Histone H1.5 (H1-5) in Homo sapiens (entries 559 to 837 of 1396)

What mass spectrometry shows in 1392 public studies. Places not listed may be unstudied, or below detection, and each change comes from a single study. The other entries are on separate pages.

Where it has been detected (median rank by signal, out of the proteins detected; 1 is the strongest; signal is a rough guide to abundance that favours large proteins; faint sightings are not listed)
- ECRF24 cells — rank 390 of 3300 (1 study)
- DKFZ-BT66 cells — rank 520 of 5700 (1 study)
- CHME3 cells — rank 420 of 3800 (1 study)
- HepAD38 cells — rank 460 of 4400 (1 study)
- saliva — rank 200 of 810 (6 studies, 110 to 470)
- breast lobules — rank 210 of 900 (1 study)
- colon mucosa — rank 430 of 3700 (4 studies, 98 to 1700)
- dental plaque (microbial community with Homo sapiens) — rank 350 of 2500 (1 study)
- iPSC-derived skeletal muscle cells — rank 240 of 1200 (1 study)
- prostate tumor xenograft — rank 280 of 1500 (1 study)
- outer annulus fibrosus — rank 280 of 1500 (1 study)
- epidermis — rank 310 of 1900 (5 studies, 22 to 550)
- JSQ-3 cells — rank 420 of 3300 (1 study)
- amnion — rank 340 of 2100 (1 study)
- DKFZ-BT40 cells — rank 550 of 5600 (1 study)
- valve interstitial cells — rank 640 of 7600 (1 study)
- Huh7 cells (Homo sapiens with SARS coronavirus) — rank 600 of 6500 (1 study)
- LM3 cells — rank 550 of 5300 (1 study)
- NCI-H929 cells — rank 700 of 8500 (1 study)
- mature scar — rank 290 of 1400 (1 study)
- glomerulus — rank 330 of 1800 (5 studies, 180 to 980)
- thrombus — rank 320 of 1800 (2 studies, 67 to 580)
- GP2d cells — rank 610 of 6200 (1 study)
- fibroblasts (Homo sapiens with Murine respirovirus) — rank 660 of 7300 (1 study)
- Huh7 cells (Homo sapiens with Zika virus) — rank 330 of 1800 (1 study)
- osteosarcoma cells — rank 660 of 7100 (1 study)
- SGBS preadipocytes — rank 400 of 2600 (1 study)
- SNU-423 cells — rank 640 of 6600 (1 study)
- C3A cells — rank 470 of 3400 (1 study)
- outer foreskin — rank 200 of 600 (1 study)
- kidney stone — rank 160 of 400 (1 study)
- tumor interstitial fluid — rank 380 of 2200 (1 study)
- cortical neurons — rank 380 of 2200 (1 study)
- glioblastoma stem cells — rank 450 of 2900 (2 studies, 300 to 610)
- fibroblasts (Homo sapiens with human cytomegalovirus) — rank 680 of 6600 (1 study)
- skeletal muscle — rank 470 of 3100 (8 studies, middle half 370 to 880)
- WI-38 cells — rank 430 of 2500 (1 study)
- MDA-MB-436 cells — rank 340 of 1600 (1 study)
- NP/inner annulus fibrosus — rank 270 of 990 (1 study)
- sputum — rank 290 of 1200 (4 studies, 230 to 360)
- AsPC-1 cells — rank 540 of 4000 (3 studies, 380 to 1200)
- epithelial cells — rank 460 of 2900 (1 study)
- adipose tissue mast cells — rank 480 of 3000 (1 study)
- decidua — rank 380 of 1900 (1 study)
- placenta — rank 350 of 1600 (3 studies, 77 to 420)
- keratinocytes — rank 570 of 4100 (6 studies, 49 to 2500)
- myoblasts (Homo sapiens with Zika virus) — rank 510 of 3300 (1 study)
- RPE1 cells — rank 490 of 3000 (5 studies, 72 to 1500)
- bone marrow stromal stem cells — rank 540 of 3700 (1 study)
- A549-ACE2 cells (Homo sapiens with Severe acute respiratory syndrome-related coronavirus) — rank 680 of 5700 (1 study)
- iPSC-derived myoblasts — rank 680 of 5700 (1 study)
- midbrain organoids — rank 600 of 4400 (2 studies, 83 to 1100)
- Capan-2 cells — rank 440 of 2400 (3 studies, 100 to 980)
- tear fluid — rank 480 of 2800 (4 studies, 240 to 660)
- HD-MB03 cells — rank 600 of 4300 (2 studies, 310 to 900)
- hTERT RPE-1 cells — rank 770 of 7100 (3 studies, 690 to 800)
- Caki-1 cells — rank 430 of 2200 (3 studies, 240 to 650)
- skin mast cells — rank 500 of 2900 (1 study)
- gastric tumor stroma — rank 370 of 1500 (1 study)
- pleura — rank 690 of 5500 (1 study)
- myoblasts — rank 480 of 2700 (2 studies, 410 to 560)
- inner annulus fibrosus — rank 290 of 970 (1 study)
- olfactory bulb — rank 540 of 3300 (1 study)
- tumor pericytes — rank 710 of 5600 (1 study)
- ovary — rank 570 of 3600 (2 studies, 220 to 920)
- neural stem cell spheroids — rank 500 of 2600 (1 study)
- NLF cells — rank 580 of 3600 (1 study)
- NUGC-4 cells — rank 470 of 2300 (1 study)
- surgical drain fluid — rank 400 of 1700 (1 study)
- circulating osteoprogenitor cells — rank 530 of 2900 (1 study)
- ACH-3P cells — rank 500 of 2600 (1 study)
- endometrial stromal cells — rank 360 of 1300 (1 study)
- exocrine pancreas — rank 760 of 5800 (2 studies, 150 to 1400)
- synovial membrane — rank 850 of 7000 (1 study)
- cervix — rank 220 of 460 (1 study)
- follicular fluid — rank 320 of 980 (1 study)
- A549 cells (Homo sapiens with Severe acute respiratory syndrome coronavirus 2) — rank 690 of 4500 (3 studies, 170 to 760)
- mature monocyte-derived dendritic cells — rank 630 of 3800 (1 study)
- Huh7 cells (Homo sapiens with Poliovirus) — rank 440 of 1800 (1 study)
- small airway — rank 530 of 2600 (1 study)
- acute myeloid leukemia cells — rank 680 of 4300 (1 study)
- inner foreskin — rank 250 of 580 (1 study)
- nucleus pulposus — rank 300 of 830 (1 study)
- vestibular schwannoma — rank 250 of 530 (1 study)
- pancreatic neuroendocrine neoplasm — rank 890 of 7000 (1 study)
- urine — rank 500 of 2100 (6 studies, 390 to 1300)
- SaOS-2 cells — rank 790 of 5400 (2 studies, 270 to 1300)
- articular chondrocytes — rank 680 of 4000 (2 studies, 230 to 1100)
- paraganglioma — rank 640 of 3500 (1 study)
- 3D intestinal model — rank 360 of 1100 (1 study)
- monocyte-derived mature dendritic cells — rank 680 of 3900 (1 study)
- hTERT-BJ-5ta fibroblasts — rank 530 of 2300 (1 study)
- testis — rank 850 of 5700 (1 study)
- internal thoracic artery endothelial cells — rank 620 of 3000 (1 study)
- blood — rank 510 of 2100 (2 studies, 330 to 690)
- mural thrombus — rank 470 of 1700 (1 study)
- monocyte-derived mature dendritic cells (Homo sapiens with Human alphaherpesvirus 2) — rank 700 of 3900 (1 study)
- cultured adipocytes — rank 880 of 6000 (1 study)
- mature monocyte-derived dendritic cells (Homo sapiens with human herpesvirus 2) — rank 700 of 3800 (1 study)
- cerebellum — rank 690 of 3700 (5 studies, 150 to 1200)
- amniotic fluid cells — rank 530 of 2200 (2 studies, 100 to 960)
- osteoblasts — rank 960 of 7100 (1 study)
- peritoneum — rank 210 of 320 (1 study)
- pancreatic tumor epithelium — rank 650 of 3200 (1 study)
- lymph node — rank 520 of 2000 (1 study)
- Huh7 xenograft tumor (Homo sapiens with Mus musculus) — rank 780 of 4400 (1 study)
- monocyte-derived mature dendritic cells (Homo sapiens with Human alphaherpesvirus 1) — rank 740 of 3900 (1 study)
- myocardium — rank 630 of 2800 (1 study)
- endothelial cells — rank 780 of 4300 (1 study)
- meningioma — rank 550 of 2100 (1 study)
- Hs 766T cells — rank 590 of 2400 (2 studies, 480 to 700)
- thyroid — rank 530 of 1900 (3 studies, 100 to 710)
- kidney tubulointerstitium — rank 1000 of 6800 (1 study)
- coronary artery smooth muscle cells — rank 730 of 3600 (2 studies, 610 to 840)
- HFE145 cells — rank 600 of 2400 (1 study)
- CFPAC-1 cells — rank 580 of 2200 (2 studies, 530 to 640)
- A549 cells (Homo sapiens with Simian adenovirus Y25 with Severe acute respiratory syndrome coronavirus 2) — rank 1000 of 6400 (1 study)
- vagina (microbial community with Homo sapiens) — rank 290 of 520 (1 study)
- macrophages — rank 760 of 3600 (2 studies, 210 to 1300)
- Tig120 fibroblasts — rank 740 of 3500 (1 study)
- bone marrow mesenchymal stem cells — rank 800 of 4000 (3 studies, 310 to 990)
- glomeruli — rank 510 of 1600 (3 studies, 380 to 530)
- subcutaneous adipose tissue — rank 800 of 3900 (3 studies, 310 to 1600)
- podocytes — rank 660 of 2700 (2 studies, 360 to 960)
- mature monocyte-derived dendritic cells (Homo sapiens with human herpesvirus 1) — rank 800 of 3800 (1 study)
- sural nerve — rank 400 of 920 (1 study)
- NCI-H1568 cells — rank 1100 of 7200 (1 study)
- blood serum — rank 330 of 630 (3 studies, 190 to 360)
- 786-O cells — rank 480 of 1400 (2 studies, 240 to 730)
- A549 cells (Homo sapiens with Influenza B virus) — rank 960 of 5300 (1 study)
- bronchial epithelial cells — rank 810 of 3700 (3 studies, 190 to 2100)
- NCI-H292 cells — rank 600 of 2000 (1 study)
- sperm — rank 890 of 4500 (4 studies, 390 to 3400)
- naive pluripotent stem cells — rank 880 of 4300 (1 study)
- urothelial tumor cells — rank 820 of 3700 (1 study)
- urothelial tumoroids — rank 830 of 3800 (1 study)
- HPAF-II cells — rank 830 of 3800 (2 studies, 94 to 1600)
- hepatic progenitor cells — rank 790 of 3400 (1 study)
- thoracic aorta — rank 1100 of 6800 (1 study)
- alveoli — rank 510 of 1400 (1 study)
- A549 cells (Homo sapiens with Human adenovirus C serotype 5) — rank 1000 of 5600 (1 study)
- prostate — rank 950 of 4700 (2 studies, 850 to 1100)
- SCC61 cells — rank 820 of 3300 (1 study)
- nasal mucosa — rank 900 of 4000 (1 study)
- HFFF2 cells — rank 1200 of 6700 (1 study)
- Panc 10.05 cells — rank 1100 of 5500 (1 study)
- SUIT-2 cells — rank 680 of 2300 (2 studies, 560 to 800)
- bladder cancer cell lines — rank 1000 of 4900 (1 study)
- colorectal cancer organoids — rank 1100 of 6200 (3 studies, 250 to 1600)
- HMEC-1 cells — rank 840 of 3300 (1 study)
- UM-UC-3 cells — rank 940 of 4100 (2 studies, 240 to 1600)
- pancreatic cancer cell lines — rank 870 of 3500 (1 study)
- K029A cells — rank 1200 of 6600 (1 study)
- breast — rank 750 of 2600 (5 studies, 96 to 850)
- OECM-1 cells — rank 1200 of 6700 (1 study)
- lymphoblastoid cells — rank 900 of 3600 (2 studies, 470 to 1300)
- Hep3B2.1-7 cells — rank 1200 of 6600 (1 study)
- skeletal muscle myotubes — rank 890 of 3400 (2 studies, 190 to 1600)
- 3D intestinal model (Homo sapiens with Entamoeba histolytica) — rank 540 of 1200 (1 study)
- liver — rank 1000 of 4700 (18 studies, middle half 420 to 1700)
- Patu-T cells — rank 810 of 2800 (1 study)
- hippocampal graft (Homo sapiens with Mus musculus) — rank 1400 of 7600 (1 study)
- OV81.2 cells — rank 1300 of 7200 (1 study)
- brainstem — rank 1000 of 4000 (1 study)
- meninges — rank 860 of 2800 (2 studies, 450 to 1300)
- bone marrow mesenchymal progenitor cells — rank 970 of 3500 (1 study)
- anus — rank 840 of 2600 (1 study)
- HPDE cells — rank 840 of 2500 (1 study)
- adrenal gland — rank 1300 of 6300 (3 studies, 340 to 1600)
- kidney — rank 1100 of 3900 (5 studies, 76 to 2600)
- craniopharyngioma — rank 1000 of 3600 (1 study)
- hippocampus — rank 1100 of 4200 (1 study)
- Caki-2 cells — rank 790 of 2100 (2 studies, 490 to 1100)
- visceral adipose tissue — rank 820 of 2300 (1 study)
- MKN45 cells — rank 860 of 2400 (1 study)
- nasal secretions — rank 650 of 1400 (1 study)
- urothelial cells — rank 1500 of 7500 (1 study)
- interventricular septum — rank 1300 of 5400 (1 study)
- liver spheroids — rank 1400 of 5900 (1 study)
- T2 cells — rank 1300 of 4700 (1 study)
- RPMI-8226 cells — rank 1400 of 6200 (2 studies, 900 to 2000)
- tubulointerstitium — rank 660 of 1300 (1 study)
- retinal pigment epithelium — rank 1600 of 7100 (1 study)
- cartilage chondrocytes — rank 1000 of 3100 (1 study)
- skeletal muscle fibers — rank 1000 of 2800 (2 studies, 500 to 1500)
- OE19 cells — rank 1100 of 3200 (1 study)
- RD cells (Homo sapiens with Enterovirus A71) — rank 970 of 2600 (1 study)
- urothelial cells (Homo sapiens with BK polyomavirus) — rank 1700 of 7500 (1 study)
- HFFF-TERT fibroblasts (Homo sapiens with Human betaherpesvirus 5) — rank 1600 of 7000 (2 studies, 1200 to 2000)
- NB1 cells — rank 1800 of 8300 (2 studies, 23 to 3600)
- primary hepatocytes — rank 1400 of 5400 (2 studies, 1000 to 1900)
- HCC38 cells — rank 630 of 960 (1 study)
- pancreatic tumor stroma — rank 900 of 1900 (1 study)
- skeletal muscle organoids — rank 620 of 920 (1 study)
- PL45 cells — rank 1000 of 2500 (1 study)
- myospheres — rank 1000 of 2500 (1 study)
- liver microtissues — rank 760 of 1300 (1 study)
- cerebral cortex — rank 1600 of 5500 (5 studies, 26 to 3800)
- OVCAR-3 cells — rank 2000 of 8700 (2 studies, 530 to 3400)
- menstrual blood-derived mesenchymal stem cells — rank 770 of 1300 (1 study)
- tear fluid and conjunctival cells — rank 710 of 1100 (1 study)
- renal proximal tubular epithelial cells (Homo sapiens with BK polyomavirus) — rank 1900 of 7500 (1 study)
- HFFF-TERT fibroblasts (Homo sapiens with human cytomegalovirus) — rank 1700 of 5800 (1 study)
- renal proximal tubular epithelial cells — rank 1900 of 7500 (1 study)
- UPMM3 cells — rank 1300 of 3200 (1 study)
- gastric tumor tissue — rank 860 of 1500 (1 study)
- PLB-985 cells — rank 1800 of 5900 (1 study)
- HPAC cells — rank 1100 of 2400 (3 studies, 850 to 1300)
- mitral valve — rank 1300 of 3000 (1 study)
- white matter — rank 1300 of 3100 (2 studies, 390 to 2200)
- heart left ventricle — rank 2000 of 6800 (2 studies, 1700 to 2200)
- appendix — rank 1100 of 2000 (1 study)
- cervical squamous cell carcinoma cells — rank 1900 of 6300 (1 study)
- LS174T cells — rank 1500 of 3500 (1 study)
- HCC1937 cells — rank 1600 of 4100 (1 study)
- RERF-LC-KJ cells — rank 1500 of 3300 (1 study)
- MUTZ-3 cells — rank 1700 of 4200 (1 study)
- right atrium — rank 1900 of 5200 (2 studies, 1800 to 1900)
- UPMD2 cells — rank 1500 of 3200 (1 study)
- HCCLM3 cells — rank 2000 of 5800 (1 study)
- middle temporal gyrus — rank 1500 of 3200 (1 study)
- hepatocytes — rank 1600 of 3700 (6 studies, 1200 to 2100)
- kidney cortex — rank 1600 of 3600 (2 studies, 16 to 3200)
- sensorimotor cortex — rank 1500 of 3200 (1 study)
- mammary epithelial and breast cancer cell lines — rank 1800 of 4300 (1 study)
- left atrium — rank 2000 of 5300 (1 study)
- left ventricle — rank 2000 of 5000 (5 studies, 740 to 3500)
- A431/CCKBR cells — rank 1700 of 3500 (1 study)
- HFF-1 cells (Homo sapiens with Monkeypox virus) — rank 1600 of 3000 (1 study)
- adipocytes — rank 1800 of 3700 (2 studies, 1500 to 2000)
- hepatocyte spheroids — rank 1600 of 3200 (1 study)
- MDA-MB-415 cells — rank 1800 of 4000 (1 study)
- pancreatic islets — rank 2000 of 4700 (3 studies, 1800 to 2500)
- retina — rank 1900 of 4100 (2 studies, 590 to 3200)
- hepatocyte-like cells — rank 1700 of 3300 (1 study)
- A549-ACE2 cells (Homo sapiens with Severe acute respiratory syndrome coronavirus 2) — rank 2300 of 5700 (3 studies, 680 to 2400)
- A549-ACE2 cells — rank 2300 of 5700 (3 studies, 510 to 2500)
- meibomian gland carcinoma cells — rank 1900 of 3800 (1 study)
- soleus muscle — rank 1800 of 3600 (1 study)
- infrarenal aorta — rank 1500 of 2300 (1 study)
- BT12 cells — rank 1500 of 2400 (1 study)
- endometrium — rank 2000 of 4000 (1 study)
- HepaRG cells — rank 1600 of 2400 (1 study)
- organotypic epidermis — rank 2700 of 6700 (1 study)
- GSC456 glioblastoma stem cells — rank 2800 of 7000 (1 study)
- iris — rank 1700 of 2800 (1 study)
- VM-Cub-1 cells — rank 1600 of 2400 (1 study)
- substantia nigra — rank 2400 of 5200 (1 study)
- epidermis of skin equivalent — rank 2000 of 3700 (1 study)
- HFFF2 cells (Homo sapiens with Human betaherpesvirus 5) — rank 2800 of 6800 (1 study)
- bronchial epithelial cells (Homo sapiens with Severe acute respiratory syndrome-related coronavirus) — rank 2600 of 5400 (1 study)
- HFF cells infected with parasites (Toxoplasma gondii with Homo sapiens) — rank 2300 of 4000 (1 study)
- bronchial epithelial cells (Homo sapiens with Severe acute respiratory syndrome coronavirus 2) — rank 2700 of 5400 (1 study)
- anterior lens capsule — rank 2900 of 5500 (1 study)
- mesangial cells — rank 3300 of 6800 (1 study)
- prefrontal cortex — rank 3800 of 8500 (1 study)
- germinal vesicle oocytes — rank 3200 of 6000 (1 study)
- giant cell tumor of bone cells — rank 3600 of 7000 (1 study)
- 2-cell embryo — rank 3400 of 6100 (1 study)
- HAP1 cells — rank 3700 of 6300 (1 study)

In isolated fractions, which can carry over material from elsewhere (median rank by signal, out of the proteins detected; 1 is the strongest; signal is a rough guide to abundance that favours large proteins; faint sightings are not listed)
- RPE1 cells, DNA-protein cross-links — rank 4 of 2200 (1 study)
- IMR-90 cells, insoluble fraction — rank 9 of 7300 (1 study)
- SU-DHL-5 cells, chromatin — rank 7 of 3400 (1 study)
- engineered vascular tissue, ECM-enriched extract (guanidine) — rank 12 of 7800 (1 study)
- foreskin fibroblasts, nucleus — rank 10 of 4500 (1 study)
- BLaER1 cells, chromatin — rank 11 of 4800 (1 study)
- coronary artery endothelial cells, nucleus — rank 6 of 1200 (1 study)
- HL-60 cells, nucleus — rank 8 of 1900 (1 study)
- BxPC-3 cells, extracellular vesicles (Homo sapiens with Rattus norvegicus) — rank 6 of 960 (1 study)
- kidney organoids, extracellular matrix — rank 12 of 3500 (1 study)
- LoVo cells, extracellular vesicles — rank 9 of 2000 (1 study)
- HEK293 cells, nucleus — rank 9 of 1200 (1 study)
- BEAS-2B cells, nucleus — rank 17 of 3600 (1 study)
- glioblastoma cells, mitochondria-associated membranes — rank 27 of 7500 (1 study)
- MCF7 cells, nucleus — rank 10 of 980 (1 study)
- U-87 MG cells, histones — rank 6 of 320 (1 study)
- AC16 cells, extracellular vesicles — rank 19 of 2000 (1 study)
- T cells, extracellular vesicles — rank 10 of 560 (1 study)
- fetal cortex cerebroids, cellular CHAPS-soluble fraction — rank 23 of 2700 (1 study)